== Protein content of primary hepatocytes from wild-type mice on normal chow (rows 1–211 of 635) ==

Hepatocytes were isolated from the livers of wild-type mice fed a normal chow diet and profiled by label-free mass spectrometry. These cells are the control group for a study of mice lacking the prorenin receptor (PRR, encoded by Atp6ap2) in hepatocytes only. Besides binding renin and prorenin, PRR is an accessory subunit of the vacuolar H+-ATPase that acidifies lysosomes and endosomes.

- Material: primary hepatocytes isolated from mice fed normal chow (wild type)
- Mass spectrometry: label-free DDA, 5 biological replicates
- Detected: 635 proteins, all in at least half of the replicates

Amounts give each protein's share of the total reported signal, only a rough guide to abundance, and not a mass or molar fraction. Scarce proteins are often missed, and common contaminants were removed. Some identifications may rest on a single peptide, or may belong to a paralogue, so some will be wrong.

- Cps1 – Carbamoyl-phosphate synthase [ammonia], mitochondrial [Q8C196]  6.1%
- Gstp1 – Glutathione S-transferase P 1 [P19157]  2.9%
- Acaa2 – 3-ketoacyl-CoA thiolase, mitochondrial [Q8BWT1]  2.5%
- Atp5f1b – ATP synthase F(1) complex catalytic subunit beta, mitochondrial [P56480]  1.7%
- Aldob – Fructose-bisphosphate aldolase [Q3TJ66]  1.4%
- Mgst1 – Microsomal glutathione S-transferase 1 [Q91VS7]  1.3%
- Fabp1 – Fatty acid-binding protein, liver [P12710]  1.2%
- Aldh2 – Aldehyde dehydrogenase, mitochondrial [P47738]  1.2%
- Bhmt – Betaine--homocysteine S-methyltransferase 1 [O35490]  1.1%
- Actg1 – Actin, cytoplasmic 2 [P63260]  1.1%
- Actb – Actin, cytoplasmic 1 [P60710]  1.1%
- Gapdh – Glyceraldehyde-3-phosphate dehydrogenase [P16858]  1.1%
- Atp5f1a – ATP synthase F(1) complex subunit alpha, mitochondrial [Q03265]  1.1%
- Hspd1 – 60 kDa heat shock protein, mitochondrial [P63038]  1%
- Ass1 – Argininosuccinate synthase [P16460]  1%
- Glud1 – Glutamate dehydrogenase 1, mitochondrial [P26443]  0.98%
- Gstm1 – Glutathione S-transferase Mu 1 [P10649]  0.9%
- Cat – Catalase [P24270]  0.88%
- Otc – Ornithine transcarbamylase, mitochondrial [P11725]  0.83%
- Selenbp1 – Methanethiol oxidase [P17563]  0.83%
- Scp2 – Sterol carrier protein 2 [P32020]  0.8%
- Hmgcs2 – Hydroxymethylglutaryl-CoA synthase, mitochondrial [P54869]  0.8%
- Ca3 – Carbonic anhydrase 3 [P16015]  0.77%
- Uox – Uricase [P25688]  0.76%
- Ces3a – Carboxylesterase 3A [Q63880]  0.74%
- Eef1a1 – Elongation factor 1-alpha 1 [P10126]  0.73%
- Adh1 – Alcohol dehydrogenase 1 [P00329]  0.72%
- H4c1 – Histone H4 [P62806]  0.7%
- P4hb – Protein disulfide-isomerase [Q3UDR2]  0.69%
- Got2 – Aspartate aminotransferase, mitochondrial [P05202]  0.65%
- Arg1 – Arginase-1 [Q61176]  0.65%
- Etfa – Electron transfer flavoprotein subunit alpha, mitochondrial [Q99LC5]  0.64%
- Hspa5 – Endoplasmic reticulum chaperone BiP [P20029]  0.6%
- Gstm7 – Gstm7 protein [Q6PJ91]  0.58%
- H2ac20 – Histone H2A type 2-C [Q64523]  0.58%
- Gnmt – Glycine N-methyltransferase [Q9QXF8]  0.58%
- Etfb – Electron transfer flavoprotein subunit beta [Q9DCW4]  0.57%
- Mdh2 – Malate dehydrogenase, mitochondrial [P08249]  0.56%
- Aldh1a1 – Aldehyde dehydrogenase 1A1 [P24549]  0.55%
- Slc25a5 – ADP/ATP translocase 2 [P51881]  0.55%
- Ahcy – Adenosylhomocysteinase [P50247]  0.51%
- Prdx1 – Peroxiredoxin-1 [P35700]  0.51%
- Hspe1 – 10 kDa heat shock protein, mitochondrial [Q64433]  0.51%
- Sod1 – Superoxide dismutase [Cu-Zn] [P08228]  0.49%
- Gsta3 – Glutathione S-transferase A3 [P30115]  0.48%
- Ces3b – Carboxylesterase 3B [Q8VCU1]  0.48%
- Rgn – Regucalcin [Q64374]  0.47%
- Acaa1b – Uncharacterized protein [Q3TUU3]  0.45%
- Atp5d – ATP-synt_DE_N domain-containing protein [Q9D0J2]  0.45%
- Sardh – Uncharacterized protein [Q3TQD9]  0.45%
- Fbp1 – Fructose-1,6-bisphosphatase 1 [Q9QXD6]  0.44%
- Ces1d – Carboxylesterase 1D [Q8VCT4]  0.44%
- Hist1h2bj – Histone H2B [A0JLV3]  0.42%
- Cyb5a – Cytochrome b5 [G5E850]  0.41%
- Gstm2 – Glutathione S-transferase Mu 2 [P15626]  0.41%
- Cyp2c29 – Cytochrome P450 2C29 [Q64458]  0.41%
- Acaa1a – 3-ketoacyl-CoA thiolase A, peroxisomal [Q921H8]  0.4%
- Pcx – Pyruvate carboxylase [G5E8R3]  0.4%
- Acat1 – Acetyl-CoA acetyltransferase, mitochondrial [Q8QZT1]  0.4%
- Acox1 – Peroxisomal acyl-coenzyme A oxidase 1 [Q9R0H0]  0.4%
- Ugt2b17 – UDP-glucuronosyltransferase 2B17 [P17717]  0.4%, seen in 4 of 5
- Krt8 – Keratin, type II cytoskeletal 8 [P11679]  0.4%
- Krt18 – Keratin, type I cytoskeletal 18 [P05784]  0.38%
- Ugt2b38 – UDP glucuronosyltransferase 2 family, polypeptide B38 [Q91WH2]  0.38%, seen in 4 of 5
- COX2 – Cytochrome c oxidase subunit 2 [A0A075DC90]  0.36%
- Uqcrc1 – Uncharacterized protein [Q3TIC8]  0.35%
- Ugt2b1 – UDP-glucuronosyltransferase [Q8R084]  0.35%
- Hadha – Trifunctional enzyme subunit alpha, mitochondrial [Q8BMS1]  0.34%
- Eno3 – Beta-enolase [P21550]  0.34%
- Sord – Sorbitol dehydrogenase [Q64442]  0.34%
- Aldh7a1 – Alpha-aminoadipic semialdehyde dehydrogenase [Q9DBF1]  0.33%
- Aldh6a1 – Methylmalonate-semialdehyde/malonate-semialdehyde dehydrogenase [acylating], mitochondrial [Q9EQ20]  0.32%
- Eno1 – Alpha-enolase [P17182]  0.32%
- Inmt – Indolethylamine N-methyltransferase [P40936]  0.32%
- Mdh1 – Malate dehydrogenase, cytoplasmic [P14152]  0.32%
- Rdh7 – Retinol dehydrogenase 7 [O88451]  0.32%
- Cox5a – Cytochrome c oxidase subunit 5A, mitochondrial [P12787]  0.31%, seen in 4 of 5
- Atp5mf – ATP synthase F(0) complex subunit f, mitochondrial [P56135]  0.31%, seen in 4 of 5
- Calr – Calreticulin [P14211]  0.29%
- Ppia – Peptidyl-prolyl cis-trans isomerase A [P17742]  0.29%
- Aldh1a7 – Aldehyde dehydrogenase, cytosolic 1 [O35945]  0.29%
- Atp5po – ATP synthase peripheral stalk subunit OSCP, mitochondrial [Q9DB20]  0.29%
- Uqcrc2 – Cytochrome b-c1 complex subunit 2, mitochondrial [Q9DB77]  0.28%
- Ndufa4 – Cytochrome c oxidase subunit NDUFA4 [A0A0N4SVQ1]  0.28%
- Aldh1l1 – Cytosolic 10-formyltetrahydrofolate dehydrogenase [Q8R0Y6]  0.28%
- Tst – Thiosulfate sulfurtransferase [P52196]  0.28%, seen in 4 of 5
- Acsl1 – Long-chain-fatty-acid--CoA ligase 1 [D3Z041]  0.28%
- Sod2 – Superoxide dismutase [Mn], mitochondrial [P09671]  0.27%
- Aldh4a1 – Delta-1-pyrroline-5-carboxylate dehydrogenase, mitochondrial [Q8CHT0]  0.27%
- Acsm1 – Acyl-coenzyme A synthetase ACSM1, mitochondrial [Q91VA0]  0.27%
- Mup7 – Major urinary protein 1 [Q58EV3]  0.27%
- Rida – 2-iminobutanoate/2-iminopropanoate deaminase [P52760]  0.26%
- Ugt1a1 – UDP-glucuronosyltransferase 1A1 [Q63886]  0.26%
- Mup10 – Major urinary protein 10 [A2BIN1]  0.26%
- Atp5pd – ATP synthase peripheral stalk subunit d, mitochondrial [Q9DCX2]  0.26%, seen in 4 of 5
- Pgk1 – Phosphoglycerate kinase 1 [P09411]  0.26%
- Hspa8 – Heat shock cognate 71 kDa protein [P63017]  0.26%
- Cox4i1 – Cytochrome c oxidase subunit 4 isoform 1, mitochondrial [P19783]  0.25%, seen in 4 of 5
- Hspa9 – Stress-70 protein, mitochondrial [P38647]  0.25%
- Hadhb – Trifunctional enzyme subunit beta, mitochondrial [Q99JY0]  0.25%
- Acads – Short-chain specific acyl-CoA dehydrogenase, mitochondrial [Q07417]  0.25%
- Urah – 5-hydroxyisourate hydrolase [Q9CRB3]  0.25%, seen in 4 of 5
- Atp5c1 – ATP synthase subunit gamma [Q8C2Q8]  0.25%
- Tpi1 – Triosephosphate isomerase [P17751]  0.24%
- Sdha – Succinate dehydrogenase [ubiquinone] flavoprotein subunit, mitochondrial [Q8K2B3]  0.24%
- Ephx2 – Bifunctional epoxide hydrolase 2 [P34914]  0.24%, seen in 4 of 5
- Ces1c – Carboxylesterase 1C [P23953]  0.24%
- Dmgdh – Dimethylglycine dehydrogenase, mitochondrial [Q9DBT9]  0.24%
- Ces1f – Carboxylesterase 1F [Q91WU0]  0.24%
- Ces1 – Liver carboxylesterase 1 [Q8VCC2]  0.23%
- Cyp2e1 – Cytochrome P450 2E1 [Q05421]  0.23%, seen in 4 of 5
- Prdx6 – Peroxiredoxin-6 [Q6GT24]  0.22%
- Suclg1 – Succinate--CoA ligase [ADP/GDP-forming] subunit alpha, mitochondrial [Q9WUM5]  0.22%, seen in 4 of 5
- Echs1 – Enoyl-CoA hydratase, mitochondrial [Q8BH95]  0.22%
- Eci1 – Enoyl-CoA delta isomerase 1, mitochondrial [P42125]  0.22%, seen in 4 of 5
- Tuba1c – Tubulin alpha-1C chain [P68373]  0.22%
- Tuba1a – Tubulin alpha-1A chain [P68369]  0.22%
- Cyp2f2 – Cytochrome P450 2F2 [P33267]  0.21%
- Ces2a – Pyrethroid hydrolase Ces2a [Q8QZR3]  0.21%
- Tuba4a – Tubulin alpha-4A chain [P68368]  0.21%
- Hadh – Hydroxyacyl-coenzyme A dehydrogenase, mitochondrial [Q61425]  0.21%
- Ldha – L-lactate dehydrogenase A chain [P06151]  0.21%
- Rdh16f1 – RDH16 family member 1 [E9Q9P8]  0.21%, seen in 4 of 5
- Ehhadh – Peroxisomal bifunctional enzyme [Q9DBM2]  0.2%
- Hsd17b4 – Peroxisomal multifunctional enzyme type 2 [P51660]  0.2%
- Cox6b1 – Cytochrome c oxidase subunit 6B1 [P56391]  0.2%
- Atp5pb – Uncharacterized protein [Q3TJD4]  0.2%
- Nipsnap1 – Protein NipSnap homolog 1 [O55125]  0.2%, seen in 4 of 5
- Acsf2 – Medium-chain acyl-CoA ligase ACSF2, mitochondrial [Q8VCW8]  0.2%
- Rdh9 – Cis-retinol/androgen dehydrogenase type 3 [Q76LB8]  0.2%, seen in 4 of 5
- Pdia3 – Protein disulfide-isomerase A3 [P27773]  0.2%
- Phb2 – Prohibitin-2 [O35129]  0.19%
- Ephx1 – Epoxide hydrolase [E9PWK1]  0.19%
- Gpx1 – Glutathione peroxidase 1 [P11352]  0.19%
- Hsp90b1 – HATPase_c domain-containing protein [Q3UBU0]  0.19%
- Asl – Uncharacterized protein [Q3UUH0]  0.19%
- Ugt1a6b – UDP-glucuronosyltransferase [Q6XL46]  0.19%
- Aco2 – Aconitate hydratase, mitochondrial [Q99KI0]  0.19%
- Akr1c6 – Estradiol 17 beta-dehydrogenase 5 [P70694]  0.19%, seen in 4 of 5
- Ugt1a9 – UDP-glucuronosyltransferase 1A9 [Q62452]  0.19%
- Tkfc – Triokinase/FMN cyclase [Q8VC30]  0.18%
- Fah – Fumarylacetoacetase [P35505]  0.18%
- Slc25a3 – Uncharacterized protein [Q3THU8]  0.18%
- Phb1 – Prohibitin 1 [P67778]  0.18%
- Hsd17b6 – 17-beta-hydroxysteroid dehydrogenase type 6 [Q9R092]  0.18%, seen in 4 of 5
- Qdpr – Dihydropteridine reductase [D3YWR7]  0.18%
- Aadac – Arylacetamide deacetylase [Q99PG0]  0.18%
- Calm2 – Calmodulin-2 [P0DP27]  0.17%
- Gstz1 – Maleylacetoacetate isomerase [A0A1Y7VJZ2]  0.17%
- Bdh1 – D-beta-hydroxybutyrate dehydrogenase, mitochondrial [Q80XN0]  0.17%
- Tubb4b – Tubulin beta-4B chain [P68372]  0.17%
- Etfdh – Electron transfer flavoprotein-ubiquinone oxidoreductase, mitochondrial [Q921G7]  0.17%
- Cox6c – Cytochrome c oxidase subunit 6C [Q9CPQ1]  0.17%
- Ak2 – Adenylate kinase 2, mitochondrial [Q9WTP6]  0.17%, seen in 4 of 5
- Ivd – Isovaleryl-CoA dehydrogenase, mitochondrial [Q9JHI5]  0.17%
- Suclg2 – Succinate--CoA ligase [GDP-forming] subunit beta, mitochondrial [Q9Z2I8]  0.16%, seen in 4 of 5
- Glyat – Glycine N-acyltransferase [Q91XE0]  0.16%, seen in 4 of 5
- Acadm – Medium-chain specific acyl-CoA dehydrogenase, mitochondrial [P45952]  0.16%
- Prdx5 – Peroxiredoxin [Q3UWS9]  0.16%, seen in 4 of 5
- Fh – Fumarate hydratase, mitochondrial [P97807]  0.16%
- Hsd17b10 – 17beta-hydroxysteroid dehydrogenase type 10/short chain L-3-hydroxyacyl-CoA dehydrogenase [Q99N15]  0.16%
- H1-4 – Histone H1.4 [P43274]  0.15%
- Idh1 – Isocitrate dehydrogenase [NADP] cytoplasmic [O88844]  0.15%
- Vdac1 – Non-selective voltage-gated ion channel VDAC1 [Q60932]  0.15%
- Acadl – Long-chain-specific acyl-CoA dehydrogenase, mitochondrial [A0A0R4J083]  0.15%
- Rps27a – Ubiquitin-ribosomal protein eS31 fusion protein [P62983]  0.15%
- Ugt2b36 – UDP-glucuronosyltransferase [B9EIY3]  0.14%, seen in 4 of 5
- Ugt2b35 – UDP-glucuronosyltransferase [Q3UEI8]  0.14%, seen in 3 of 5
- Atp5mg – ATP synthase F(0) complex subunit g, mitochondrial [Q9CPQ8]  0.14%, seen in 3 of 5
- Sdhb – Succinate dehydrogenase [ubiquinone] iron-sulfur subunit, mitochondrial [Q0QEZ4]  0.14%
- Hibadh – 3-hydroxyisobutyrate dehydrogenase, mitochondrial [Q99L13]  0.14%
- Dbi – Acyl-CoA-binding protein [P31786]  0.14%
- Gsta1 – Glutathione S-transferase A1 [P13745]  0.14%
- Slc25a13 – Uncharacterized protein [Q8C140]  0.13%, seen in 4 of 5
- Tubb5 – Tubulin beta-5 chain [P99024]  0.13%
- Cyp2d10 – Cytochrome P450 2D10 [P24456]  0.13%, seen in 4 of 5
- Atp5me – ATP synthase F(0) complex subunit e, mitochondrial [Q06185]  0.13%
- Fmo5 – Flavin-containing monooxygenase 5 [P97872]  0.13%
- Decr1 – 2,4-dienoyl-CoA reductase [(3E)-enoyl-CoA-producing], mitochondrial [Q9CQ62]  0.13%
- Cyp2c50 – Cytochrome P450 2C50 [Q91X77]  0.12%, seen in 3 of 5
- Comt – Catechol O-methyltransferase [O88587]  0.12%
- Tubb2a – Tubulin beta-2A chain [Q7TMM9]  0.12%
- Abat – 4-aminobutyrate aminotransferase, mitochondrial [P61922]  0.12%, seen in 4 of 5
- Tmem205 – Transmembrane protein 205 [A0A1L1SSA8]  0.12%, seen in 4 of 5
- Gcdh – Glutaryl-CoA dehydrogenase, mitochondrial [Q60759]  0.12%
- Tgm2 – Protein-glutamine gamma-glutamyltransferase 2 [P21981]  0.12%
- Nudt7 – Peroxisomal coenzyme A diphosphatase NUDT7 [Q99P30]  0.12%, seen in 4 of 5
- Aass – Uncharacterized protein [Q3UWN2]  0.12%
- Pon1 – Serum paraoxonase/arylesterase 1 [P52430]  0.12%, seen in 4 of 5
- Uroc1 – Urocanate hydratase [Q8VC12]  0.12%
- Cpt2 – Carnitine O-palmitoyltransferase 2, mitochondrial [P52825]  0.12%
- Shmt2 – Serine hydroxymethyltransferase, mitochondrial [Q9CZN7]  0.12%, seen in 4 of 5
- Sucla2 – Succinate--CoA ligase [ADP-forming] subunit beta, mitochondrial [Q9Z2I9]  0.12%
- Ftcd – Formimidoyltransferase-cyclodeaminase [Q91XD4]  0.12%
- Q8C5J1 – Aldehyde dehydrogenase  0.12%, seen in 4 of 5
- Uqcrfs1 – Cytochrome b-c1 complex subunit Rieske, mitochondrial [Q9CR68]  0.12%, seen in 4 of 5
- Cyp2c39 – Cytochrome P450 2C39 [P56656]  0.11%
- Acat3 – Acetyl-Coenzyme A acetyltransferase 3 [Q80X81]  0.11%
- Tmt1b – Thiol S-methyltransferase TMT1B [Q9DD20]  0.11%
- Hsp90ab1 – Heat shock protein HSP 90-beta [P11499]  0.11%
- Tkt – Transketolase [P40142]  0.11%
- Atp5pf – ATP synthase peripheral stalk subunit F6, mitochondrial [P97450]  0.11%
- Rpsa – Laminin receptor [B2CY77]  0.11%
- Cox5b – Cytochrome c oxidase subunit 5B, mitochondrial [P19536]  0.11%, seen in 3 of 5
- Pgam1 – Phosphoglycerate mutase 1 [Q9DBJ1]  0.11%, seen in 4 of 5
- Cycs – Cytochrome c, somatic [P62897]  0.11%
- Slc27a5 – Long-chain fatty acid transport protein 5 [Q4LDG0]  0.11%
- Slc25a12 – Electrogenic aspartate/glutamate antiporter SLC25A12, mitochondrial [Q8BH59]  0.11%, seen in 4 of 5
- Mttp – Microsomal triglyceride transfer protein large subunit [O08601]  0.11%
- Adh5 – Alcohol dehydrogenase class-3 [P28474]  0.11%, seen in 4 of 5
- Rpl11 – Large ribosomal subunit protein uL5 [Q9CXW4]  0.11%

Carbamoyl-phosphate synthase 1 leads the list by a wide margin, and other urea cycle enzymes (ornithine transcarbamylase, argininosuccinate synthase, arginase-1) also rank high, as expected for periportal liver metabolism. Several glutathione S-transferases sit near the top, alongside mitochondrial fatty acid oxidation and ketogenesis enzymes (Acaa2, Hmgcs2, Etfa/Etfb) and the methionine cycle enzymes Bhmt, Gnmt and Ahcy. The list covers only a few hundred proteins, so it mainly reflects the most abundant hepatocyte proteins.